**YTM1 – Ribosome biogenesis protein YTM1, Saccharomyces cerevisiae**

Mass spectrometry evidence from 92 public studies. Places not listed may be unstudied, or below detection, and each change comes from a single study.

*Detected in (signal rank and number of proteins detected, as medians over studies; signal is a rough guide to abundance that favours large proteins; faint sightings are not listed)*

- cultured cells — #980 of 3200 (75 studies, middle half 780 to 1300)

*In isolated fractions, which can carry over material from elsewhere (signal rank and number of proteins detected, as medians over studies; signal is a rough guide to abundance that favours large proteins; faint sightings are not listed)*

- cultured cells, ribosomes — #180 of 1900 (1 study)
- cultured cells, ER membranes, Rtn1 immunoisolation — #170 of 1600 (1 study)
- cultured cells, 78,000 g pellet — #250 of 2800 (1 study)
- cultured cells, crude membranes — #310 of 3500 (1 study)
- cultured cells, pellet fraction (high molecular weight complexes) — #160 of 830 (1 study)
- cultured cells, 24,000 g pellet — #360 of 3400 (1 study)
- cultured cells, size-exclusion fraction 5 (high molecular weight) — #180 of 610 (1 study)
- cultured cells, chromatin — #490 of 4300 (2 studies, 250 to 730)
- cultured cells, nucleus — #480 of 3400 (2 studies, 360 to 600)
- cultured cells, 12,000 g pellet — #500 of 3600 (1 study)
- cultured cells, insoluble fraction — #510 of 3000 (2 studies, 480 to 530)
- cultured cells, vacuoles — #360 of 1200 (1 study)
- cultured cells, 6,000 g pellet — #700 of 4000 (1 study)
- cultured cells, 1,000 g pellet — #760 of 3900 (1 study)
- cultured cells, mitochondria — #690 of 3000 (1 study)
- cultured cells, 3,000 g pellet — #950 of 3900 (1 study)
- cultured cells, carbonate-washed membranes — #860 of 2900 (1 study)

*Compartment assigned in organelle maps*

- nucleus — yeast cells

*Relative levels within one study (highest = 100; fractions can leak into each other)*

- fractions of cultured cells: ER membranes, Rtn1 immunoisolation 100, crude membranes 35, whole 18, carbonate-washed membranes 14
- fractions of cultured cells: 78,000 g pellet 100, 24,000 g pellet 66, 12,000 g pellet 50, 6,000 g pellet 43, down to cytosol 20

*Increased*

- Saccharomyces cerevisiae cells | 2 h recovery vs YPE growth, wild type | 1.7-fold (n=3)
- Saccharomyces cerevisiae cells grown on synthetic minimal glucose medium for 24 h | PMR1 deletion vs wild type | 1.3-fold (n=3)

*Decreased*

- wild-type Saccharomyces cerevisiae cells grown in SCD medium | tunicamycin (4 h) vs untreated | 2.2-fold (n=4)
- wild-type Saccharomyces cerevisiae cells grown in SCD medium | tunicamycin (4 h) vs untreated, in rpn4 deletion cells | 1.7-fold (n=4)
- soluble fraction of Saccharomyces cerevisiae cultures | 46 °C for 10 min vs 25 °C | 3.7-fold (n=3)
- soluble fraction of Saccharomyces cerevisiae cultures | 46 °C for 30 min vs 25 °C | 3.9-fold (n=3)
- chromatin fraction of alpha-factor G1-arrested Saccharomyces cerevisiae cells | Zeocin vs untreated, in wild-type cells | 1.4-fold (n=3)
- Saccharomyces cerevisiae cells | 42 °C for 60 min vs 25 °C, Hsf1-depleted Msn2/4-deleted cells | 1.6-fold (n=3)
- Saccharomyces cerevisiae cells | 37 °C for 60 min vs 25 °C, Hsf1-depleted Msn2/4-deleted cells | 1.5-fold (n=3)
- Saccharomyces cerevisiae cells | Hsf1 depletion with Msn2/Msn4 deletion vs wild type, at 42 °C for 60 min | 2-fold (n=3)
- Saccharomyces cerevisiae anchor-away strain cells | 42 °C for 30 min vs 25 °C, Hsf1-depleted Msn2/4-deleted cells | 1.6-fold (n=3)
- whole-cell homogenate of Saccharomyces cerevisiae (strain SSY122) cells grown in SCD medium | 2 ug/ml tunicamycin (3 h) vs untreated | 1.6-fold (n=3)
- Saccharomyces cerevisiae cells | ethanol vs glucose as carbon source, wild type | 1.7-fold (n=4)
- mitochondria isolated from Saccharomyces cerevisiae YPH499 cells | 37 °C vs 23 °C in wild type | 1.5-fold (n=4)

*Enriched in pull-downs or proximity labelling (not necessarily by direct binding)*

- anti-GFP pull-downs from rapamycin-treated Saccharomyces cerevisiae cells | eGFP-Atg8 pull-down (Ede1 AIM mutant) vs untagged control | 2.8-fold (n=4)
- affinity purifications of Sgo1-6His-3Flag from Saccharomyces cerevisiae cells arrested in benomyl vs affinity purifications from Saccharomyces cerevisiae cells arrested in benomyl | Sgo1-6His-3Flag pull-down vs untagged control | 4.6-fold (n=3)
- Saccharomyces cerevisiae eIF2A-TAP strain with catalytic-dead Xrn1 (D206A), grown in YPGlu medium | eIF2A-TAP pull-down vs total lysate input | 4.1-fold (n=6)
- GFP-trap pull-downs from Saccharomyces cerevisiae W303 cells | Mcm4-GFP pull-down vs untagged control, both untreated | quantified only in Mcm4-GFP, untreated (n=4)
- GFP-trap pull-downs from Saccharomyces cerevisiae W303 cells | Mcm4-GFP pull-down vs untagged control, both with MMS | quantified only in Mcm4-GFP, MMS (n=3)

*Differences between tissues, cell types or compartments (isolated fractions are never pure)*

- high-speed sedimentation fractions of cross-linked lysate of Saccharomyces cerevisiae cells expressing Myc-tagged Tpk3 | pellet vs supernatant fraction, unstressed | 9.8-fold higher (n=3)

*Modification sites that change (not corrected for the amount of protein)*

- S181 phosphorylation (Q12024): Saccharomyces cerevisiae wild-type cells grown in synthetic dextrose complete medium | nitrogen starvation vs exponential growth, wild type | 1.9-fold lower (n=6)